**RINL, Ras and Rab interactor-like protein, Homo sapiens**

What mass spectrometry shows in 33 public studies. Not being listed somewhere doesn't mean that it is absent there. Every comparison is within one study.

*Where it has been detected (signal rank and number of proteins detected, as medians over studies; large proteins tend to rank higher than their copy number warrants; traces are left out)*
  blood neutrophils  no. 1600 of 4200 (2 studies, 970 to 2300)
  blood platelets  no. 1800 of 3700 (2 studies, 1800 to 1900)
  blastocyst  no. 3100 of 5800 (1 study)
  Merkel cell carcinoma xenograft tumor (Homo sapiens with Mus musculus)  no. 5100 of 11000 (1 study)
  peripheral blood mononuclear cells  no. 4100 of 6600 (1 study)
  Ramos cells  no. 4300 of 6800 (1 study)
  RC-K8 cells  no. 4700 of 7800 (1 study)
  OCI-Ly1 cells  no. 4900 of 7900 (1 study)
  lymphoma cell lines  no. 5300 of 9100 (1 study)
  K562 cells  no. 5000 of 8200 (3 studies, 3000 to 5100)
  THP-1 macrophages (Homo sapiens with Vaccinia virus)  no. 5000 of 7200 (1 study)
  THP-1 macrophages  no. 5000 of 7100 (1 study)
  leukemic stem/progenitor cells  no. 5300 of 7800 (1 study)

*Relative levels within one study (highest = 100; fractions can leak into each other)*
  haematopoietic and lymphoid cancer cell lines 100, soft tissue cancer cell lines 21, endometrium cancer cell lines 19, bone cancer cell lines 19, down to central nervous system cancer cell lines 11
  TALL-104 cells 100, CCRF-SB cells 64, CCRF-HSB-2 cells 58, KOPN-8 cells 55, down to DND-41 cells 20

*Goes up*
  KRAS G12D vs wild-type KRAS expression [human HEK293 Flp-In T-REx cells with tetracycline-induced KRAS-APEX2 fusion]: 2.5× (n=3)
  KRAS G13D vs wild-type KRAS expression [human HEK293 Flp-In T-REx cells with tetracycline-induced KRAS-APEX2 fusion]: 2× (n=3)
  hypoxia (1% O2, 1 week) vs normoxia (21% O2) [human HEK293 wild-type cells]: 2.3× (n=3)
  PHD2 and GSTP1 double knockout vs control [human HT29 colorectal cancer cells]: 1.6× (n=3)
  10 µM DUBTAC A1 (48 h) vs DMSO [human Huh7 cells]: 1.6× (n=3)
  day 4 vs day 0 of neuronal differentiation [H9 human embryonic stem cells differentiating into induced neurons by NGN2 induction]: 1.6× (n=2)
  triciribine (24 h) vs DMSO (24 h) [human KASUMI-2 acute lymphoblastic leukemia cells]: 1.5× (n=4)
  transformed M1B26 cells vs MCF10A cells [FACS-sorted green-labelled human M1B26 cells (transformed MCF10A derivative) vs FACS-sorted red-labelled human MCF10A breast epithelial cells]: quantified only in M1B26 alone (n=5)
  ZNF217 knockout vs wild type [human RC-K8 lymphoma cell clones]: 1.4× (n=4)

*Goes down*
  elesclomol with CuCl2 vs vehicle (DMSO) [human HT-1080 fibrosarcoma cells]: 1.4× (n=3)
  day 8 vs day 0 of neuronal differentiation [H9 human embryonic stem cells differentiating into induced neurons by NGN2 induction]: 2.2× (n=2)
  day 10 vs day 0 of neuronal differentiation [H9 human embryonic stem cells differentiating into induced neurons by NGN2 induction]: 2.7× (n=2)
  day 12 vs day 0 of neuronal differentiation [H9 human embryonic stem cells differentiating into induced neurons by NGN2 induction]: 1.9× (n=2)
  large cell neuroendocrine carcinoma vs adenocarcinoma [early-stage non-small cell lung cancer tumours]: 1.3× (n=10)
  wild-type FLI1 overexpression vs empty vector [human MEG-01 megakaryoblastic cells]: 1.7× (n=4)

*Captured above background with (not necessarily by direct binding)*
  DOR-APEX2 pull-down vs cytoplasmic GFP-APEX2 pull-down, both with non-targeting siRNA [streptavidin pull-downs of APEX2-biotinylated proteins from human HEK293 Flp-In cells]: 2.2× (n=3)

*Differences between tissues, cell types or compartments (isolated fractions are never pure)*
  nucleus vs cytosol, resting cells [Homo sapiens CD4+ T cells]: 4.1× lower (n=3)
  membrane/organelle fraction vs cytosol, resting cells [Homo sapiens CD4+ T cells]: 2.9× lower (n=3)
  100,000 g pellet vs 10,000 g pellet [extracellular vesicles from conditioned medium of human Jurkat cells]: 2.3× higher (n=3)

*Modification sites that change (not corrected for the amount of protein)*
  S218 phosphorylation (Q6ZS11): CRP-XL (10 µg/ml, 5 min) vs resting [washed blood platelets from healthy adult volunteers]: 4.3× higher (n=5)
  S218 phosphorylation (Q6ZS11): Salmonella infection (30 min) vs uninfected [human HCT116 cells]: 2.2× higher (n=3)
  S271 phosphorylation (Q6ZS11): 30 min anti-IgM stimulation vs unstimulated, both with DMSO solvent [human BL-2 Burkitt lymphoma cells]: 5.1× higher (n=2)
  S527 phosphorylation (Q6ZS11): 30 min anti-IgM stimulation vs unstimulated, both with DMSO solvent [human BL-2 Burkitt lymphoma cells]: 2.8× higher (n=2)